Chlamydomonas reinhardtii CHLRE_15g640450v5 (RAP domain-containing protein)

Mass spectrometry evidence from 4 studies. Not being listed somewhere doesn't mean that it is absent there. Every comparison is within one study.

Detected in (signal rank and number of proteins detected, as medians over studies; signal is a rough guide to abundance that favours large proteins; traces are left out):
- cultured cells — #3900 of 9200 (2 studies, 3800 to 4000)

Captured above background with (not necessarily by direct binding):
- HA-tagged uS3 pull-down (chloramphenicol) vs wild-type untagged control pull-down, in anti-HA pull-downs from Chlamydomonas reinhardtii cells: quantified only in uS3 chloramphenicol (n=3)
- uL5c-HA pull-down vs untagged control, both at 25 °C, in anti-HA pull-downs of plastid ribosomes (uL5c-HA) from Chlamydomonas reinhardtii CC-1690 cells vs anti-HA pull-downs from Chlamydomonas reinhardtii CC-1690 cells without HA-tagged protein: quantified only in L5-HA 25C (n=3)